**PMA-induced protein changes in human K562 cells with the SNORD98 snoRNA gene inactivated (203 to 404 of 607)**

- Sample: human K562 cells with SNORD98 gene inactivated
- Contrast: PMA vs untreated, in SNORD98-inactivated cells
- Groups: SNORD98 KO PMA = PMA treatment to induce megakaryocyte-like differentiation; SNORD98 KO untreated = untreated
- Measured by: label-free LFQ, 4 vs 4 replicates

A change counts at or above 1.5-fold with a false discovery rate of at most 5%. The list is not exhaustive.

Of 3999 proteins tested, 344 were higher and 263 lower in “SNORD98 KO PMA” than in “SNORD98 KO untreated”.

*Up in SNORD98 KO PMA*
gene name	protein name	fold	consistent replicates
VCL	Vinculin	2.1x	4/4
CD63	CD63 antigen	2.1x	4/4
FAM210B	Protein FAM210B, mitochondrial	2.1x	4/4
TXNRD2	Thioredoxin reductase 2, mitochondrial	2.1x	4/4
VAV1	Proto-oncogene vav	2x	4/4
GMFG	Glia maturation factor gamma	2x	4/4
ARHGAP6	Rho GTPase-activating protein 6	2x	4/4
ACADSB	Short/branched chain specific acyl-CoA dehydrogenase, mitochondrial	2x	4/4
PTPN7	Tyrosine-protein phosphatase non-receptor type 7	2x	4/4
NUB1	NEDD8 ultimate buster 1	2x	4/4
PBXIP1	Pre-B-cell leukemia transcription factor-interacting protein 1	2x	3/3
ATP2A3	Sarcoplasmic/endoplasmic reticulum calcium ATPase 3	2x	4/4
TST	Thiosulfate sulfurtransferase	2x	4/4
ASAH1	Acid ceramidase	2x	4/4
SDHB	Succinate dehydrogenase [ubiquinone] iron-sulfur subunit, mitochondrial	2x	4/4
AK3	GTP:AMP phosphotransferase AK3, mitochondrial	2x	4/4
VPS41	Vacuolar protein sorting-associated protein 41 homolog	2x	4/4
HP1BP3	Heterochromatin protein 1-binding protein 3	2x	4/4
NDUFB8	NADH dehydrogenase [ubiquinone] 1 beta subcomplex subunit 8, mitochondrial	2x	4/4
MRPS14	Small ribosomal subunit protein uS14m	2x	4/4
FDXR	NADPH:adrenodoxin oxidoreductase, mitochondrial	2x	4/4
ECI1	Enoyl-CoA delta isomerase 1, mitochondrial	2x	4/4
SEC23A	Protein transport protein Sec23A	1.9x	4/4
PTK2B	Protein-tyrosine kinase 2-beta	1.9x	4/4
MTFR1L	Mitochondrial fission regulator 1-like	1.9x	4/4
UQCRC2	Cytochrome b-c1 complex subunit 2, mitochondrial	1.9x	4/4
TMEM263	Transmembrane protein 263	1.9x	4/4
TSPO	Translocator protein	1.9x	4/4
PPA2	Inorganic pyrophosphatase 2, mitochondrial	1.9x	4/4
CMIP	C-Maf-inducing protein	1.9x	4/4
NDUFA11	NADH dehydrogenase [ubiquinone] 1 alpha subcomplex subunit 11	1.9x	4/4
PYGL	Glycogen phosphorylase, liver form	1.9x	4/4
PRDX5	Peroxiredoxin-5, mitochondrial	1.9x	4/4
GNS	N-acetylglucosamine-6-sulfatase	1.9x	4/4
SP3	Transcription factor Sp3	1.9x	4/4
NT5DC2	5'-nucleotidase domain-containing protein 2	1.9x	4/4
ERLEC1	Endoplasmic reticulum lectin 1	1.9x	4/4
LASP1	LIM and SH3 domain protein 1	1.9x	4/4
SDHA	Succinate dehydrogenase [ubiquinone] flavoprotein subunit, mitochondrial	1.9x	4/4
EEA1	Early endosome antigen 1	1.9x	4/4
ACSL4	Long-chain-fatty-acid--CoA ligase 4	1.9x	4/4
NDUFA12	NADH dehydrogenase [ubiquinone] 1 alpha subcomplex subunit 12	1.9x	4/4
H1-10	Histone H1.10	1.9x	4/4
NDUFB9	NADH dehydrogenase [ubiquinone] 1 beta subcomplex subunit 9	1.9x	4/4
EFHD2	EF-hand domain-containing protein D2	1.9x	4/4
CPPED1	Serine/threonine-protein phosphatase CPPED1	1.9x	4/4
CHTOP	Chromatin target of PRMT1 protein	1.8x	4/4
RAB5B	Ras-related protein Rab-5B	1.8x	4/4
NUCKS1	Nuclear ubiquitous casein and cyclin-dependent kinase substrate 1	1.8x	4/4
UQCRFS1/UQCRFS1P1	Cytochrome b-c1 complex subunit Rieske, mitochondrial	1.8x	4/4
MYH9	Myosin-9	1.8x	4/4
ZYX	Zyxin	1.8x	4/4
ZNF22	Zinc finger protein 22	1.8x	2/2
XPR1	Solute carrier family 53 member 1	1.8x	4/4
IST1	IST1 homolog	1.8x	4/4
RTN4	Reticulon-4	1.8x	4/4
UQCRC1	Cytochrome b-c1 complex subunit 1, mitochondrial	1.8x	4/4
NDUFS5	NADH dehydrogenase [ubiquinone] iron-sulfur protein 5	1.8x	4/4
P4HA1	Prolyl 4-hydroxylase subunit alpha-1	1.8x	4/4
GK/GK3	Glycerol kinase	1.8x	4/4
PYGB	Glycogen phosphorylase, brain form	1.8x	4/4
NFE2	Transcription factor NF-E2 45 kDa subunit	1.8x	4/4
NIPSNAP1	Protein NipSnap homolog 1	1.8x	4/4
WBP2	WW domain-binding protein 2	1.8x	4/4
GATD3	Glutamine amidotransferase-like class 1 domain-containing protein 3, mitochondrial	1.8x	4/4
ARRB1	Beta-arrestin-1	1.8x	4/4
GOSR2	Golgi SNAP receptor complex member 2	1.8x	3/3
ATP5PB	ATP synthase peripheral stalk subunit b, mitochondrial	1.8x	4/4
GDI1	Rab GDP dissociation inhibitor alpha	1.8x	4/4
MBLAC2	Acyl-coenzyme A thioesterase MBLAC2	1.8x	4/4
ANO6	Anoctamin-6	1.8x	4/4
MACROD1	ADP-ribose glycohydrolase MACROD1	1.8x	4/4
HSPE1-MOB4	10 kDa heat shock protein, mitochondrial	1.8x	4/4
OXSM	3-oxoacyl-[acyl-carrier-protein] synthase, mitochondrial	1.8x	4/4
MT-ND5	NADH-ubiquinone oxidoreductase chain 5	1.8x	4/4
TGFB1	Transforming growth factor beta-1 proprotein	1.8x	3/3
SQLE	Squalene monooxygenase	1.8x	4/4
ETFA	Electron transfer flavoprotein subunit alpha, mitochondrial	1.7x	4/4
SUN2	SUN domain-containing protein 2	1.7x	4/4
APOBR	Apolipoprotein B receptor	1.7x	4/4
EHD2	EH domain-containing protein 2	1.7x	4/4
GLB1	Beta-galactosidase	1.7x	4/4
KIF2A	Kinesin-like protein KIF2A	1.7x	4/4
ACADS	Short-chain specific acyl-CoA dehydrogenase, mitochondrial	1.7x	4/4
SPG7	Mitochondrial inner membrane m-AAA protease component paraplegin	1.7x	4/4
TOM1	Target of Myb1 membrane trafficking protein	1.7x	4/4
MFF	Mitochondrial fission factor	1.7x	2/2
CAP1	Adenylyl cyclase-associated protein 1	1.7x	4/4
CHCHD2/CHCHD2P9	Coiled-coil-helix-coiled-coil-helix domain-containing protein 2	1.7x	4/4
UGDH	UDP-glucose 6-dehydrogenase	1.7x	4/4
ALDH2	Aldehyde dehydrogenase, mitochondrial	1.7x	4/4
CBL	E3 ubiquitin-protein ligase CBL	1.7x	4/4
PHGDH	D-3-phosphoglycerate dehydrogenase	1.7x	4/4
FLOT1	Flotillin-1	1.7x	4/4
NMNAT1	Nicotinamide/nicotinic acid mononucleotide adenylyltransferase 1	1.7x	4/4
SLC25A24	Mitochondrial adenyl nucleotide antiporter SLC25A24	1.7x	4/4
HCLS1	Hematopoietic lineage cell-specific protein	1.7x	4/4
RDH10	Retinol dehydrogenase 10	1.7x	4/4
DECR1	2,4-dienoyl-CoA reductase [(3E)-enoyl-CoA-producing], mitochondrial	1.7x	4/4
ECH1	Delta(3,5)-Delta(2,4)-dienoyl-CoA isomerase, mitochondrial	1.7x	4/4
DNAJC16	DnaJ homolog subfamily C member 16	1.7x	4/4

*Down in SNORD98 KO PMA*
gene	protein	fold	consistent replicates
TSR1	Pre-rRNA-processing protein TSR1 homolog	1.9x	4/4
INTS9	Integrator complex subunit 9	1.9x	4/4
LIG1	DNA ligase 1	1.8x	4/4
DUT	Deoxyuridine 5'-triphosphate nucleotidohydrolase, mitochondrial	1.8x	4/4
KIF14	Kinesin-like protein KIF14	1.8x	4/4
TPX2	Targeting protein for Xklp2	1.8x	4/4
BRAT1	Integrator complex assembly factor BRAT1	1.8x	4/4
ANKMY2	Ankyrin repeat and MYND domain-containing protein 2	1.8x	3/3
PRIM2	DNA primase large subunit	1.8x	4/4
WDHD1	WD repeat and HMG-box DNA-binding protein 1	1.8x	4/4
NAF1	H/ACA ribonucleoprotein complex non-core subunit NAF1	1.8x	4/4
POLA1	DNA polymerase alpha catalytic subunit	1.8x	4/4
TXNDC9	Thioredoxin domain-containing protein 9	1.8x	4/4
UBAP2	Ubiquitin-associated protein 2	1.8x	4/4
PPA1	Inorganic pyrophosphatase	1.8x	4/4
SRPK1	SRSF protein kinase 1	1.8x	4/4
SLC5A6	Sodium-dependent multivitamin transporter	1.8x	2/2
NRDC	Nardilysin	1.8x	4/4
NCAPD2	Condensin complex subunit 1	1.8x	4/4
CPT1A	Carnitine O-palmitoyltransferase 1, liver isoform	1.8x	4/4
IPO4	Importin-4	1.8x	4/4
CHAF1A	Chromatin assembly factor 1 subunit A	1.8x	4/4
BAZ1A	Bromodomain adjacent to zinc finger domain protein 1A	1.8x	4/4
PCNA	Proliferating cell nuclear antigen	1.8x	4/4
POLA2	DNA polymerase alpha subunit B	1.8x	4/4
CDC27	Cell division cycle protein 27 homolog	1.8x	4/4
ABCF2	ATP-binding cassette sub-family F member 2	1.8x	4/4
CLPTM1	Putative lipid scramblase CLPTM1	1.8x	4/4
DHX37	Probable ATP-dependent RNA helicase DHX37	1.8x	4/4
NHERF1	Na(+)/H(+) exchange regulatory cofactor NHE-RF1	1.7x	4/4
DDX20	Probable ATP-dependent RNA helicase DDX20	1.7x	4/4
ABCD3	ATP-binding cassette sub-family D member 3	1.7x	4/4
DHFR	Dihydrofolate reductase	1.7x	4/4
MDN1	Midasin	1.7x	4/4
CAPRIN1	Caprin-1	1.7x	4/4
ELAC2	Zinc phosphodiesterase ELAC protein 2	1.7x	4/4
XPO6	Exportin-6	1.7x	4/4
PRMT3	Protein arginine N-methyltransferase 3	1.7x	4/4
CREG1	Protein CREG1	1.7x	2/2
POLD1	DNA polymerase delta catalytic subunit	1.7x	4/4
SLC29A1	Equilibrative nucleoside transporter 1	1.7x	4/4
ADD3	Gamma-adducin	1.7x	4/4
ADD2	Beta-adducin	1.7x	4/4
HSPA6	Heat shock 70 kDa protein 6	1.7x	4/4
UHRF1	E3 ubiquitin-protein ligase UHRF1	1.7x	4/4
EIF3B	Eukaryotic translation initiation factor 3 subunit B	1.7x	4/4
RIOX2	Ribosomal oxygenase 2	1.7x	4/4
RPL37A	Large ribosomal subunit protein eL43	1.7x	4/4
LYN	Tyrosine-protein kinase Lyn	1.7x	4/4
CNBP	CCHC-type zinc finger nucleic acid binding protein	1.7x	4/4
TTC27	Tetratricopeptide repeat protein 27	1.7x	4/4
ZHX1	Zinc fingers and homeoboxes protein 1	1.7x	3/3
ARMC6	Armadillo repeat-containing protein 6	1.7x	4/4
PPAT	Amidophosphoribosyltransferase	1.7x	4/4
CTPS1	CTP synthase 1	1.7x	4/4
SPC24	Kinetochore protein Spc24	1.7x	3/3
CAT	Catalase	1.7x	4/4
CHEK1	Serine/threonine-protein kinase Chk1	1.7x	3/3
DCTPP1	dCTP pyrophosphatase 1	1.7x	4/4
GRWD1	Glutamate-rich WD repeat-containing protein 1	1.7x	4/4
RRM2	Ribonucleoside-diphosphate reductase subunit M2	1.7x	4/4
RBM3	RNA-binding protein 3	1.7x	4/4
PTGES3	Prostaglandin E synthase 3	1.7x	4/4
DENND4A	C-myc promoter-binding protein	1.7x	3/3
SRBD1	S1 RNA-binding domain-containing protein 1	1.7x	3/3
LDB1	LIM domain-binding protein 1	1.7x	4/4
EIF4B	Eukaryotic translation initiation factor 4B	1.7x	4/4
ATG3	Ubiquitin-like-conjugating enzyme ATG3	1.7x	4/4
SLAIN2	SLAIN motif-containing protein 2	1.7x	4/4
CKAP2	Cytoskeleton-associated protein 2	1.7x	4/4
CIAO2B	Cytosolic iron-sulfur assembly component 2B	1.7x	3/3
SMC4	Structural maintenance of chromosomes protein 4	1.7x	4/4
CHAC2	Glutathione-specific gamma-glutamylcyclotransferase 2	1.7x	2/2
MKLN1	Muskelin	1.6x	3/3
USP10	Ubiquitin carboxyl-terminal hydrolase 10	1.6x	4/4
THUMPD3	tRNA (guanine(6)-N(2))-methyltransferase THUMP3	1.6x	4/4
NCAPG2	Condensin-2 complex subunit G2	1.6x	4/4
SAAL1	Protein SAAL1	1.6x	4/4
METAP2	Methionine aminopeptidase 2	1.6x	4/4
ANK1	Ankyrin-1	1.6x	4/4
PINX1	PIN2/TERF1-interacting telomerase inhibitor 1	1.6x	4/4
TCAF1	TRPM8 channel-associated factor 1	1.6x	4/4
DCUN1D5	DCN1-like protein 5	1.6x	4/4
CNOT2	CCR4-NOT transcription complex subunit 2	1.6x	4/4
MARCKSL1	MARCKS-related protein	1.6x	4/4
MCMBP	Mini-chromosome maintenance complex-binding protein	1.6x	4/4
POLD2	DNA polymerase delta subunit 2	1.6x	4/4
PKMYT1	Membrane-associated tyrosine- and threonine-specific cdc2-inhibitory kinase	1.6x	4/4
TXLNG	Gamma-taxilin	1.6x	4/4
PKP3	Plakophilin-3	1.6x	4/4
NLRP2	NACHT, LRR and PYD domains-containing protein 2	1.6x	3/3
GART	Trifunctional purine biosynthetic protein adenosine-3	1.6x	4/4
PRPS2	Ribose-phosphate pyrophosphokinase 2	1.6x	4/4
PHAX	Phosphorylated adapter RNA export protein	1.6x	3/3
NCAPH	Condensin complex subunit 2	1.6x	4/4
YBX3	Y-box-binding protein 3	1.6x	4/4
NFATC2	Nuclear factor of activated T-cells, cytoplasmic 2	1.6x	3/3
SPN	Leukosialin	1.6x	4/4
USP3	Ubiquitin carboxyl-terminal hydrolase 3	1.6x	4/4
MSH6	DNA mismatch repair protein Msh6	1.6x	4/4
CNN2	Calponin-2	1.6x	4/4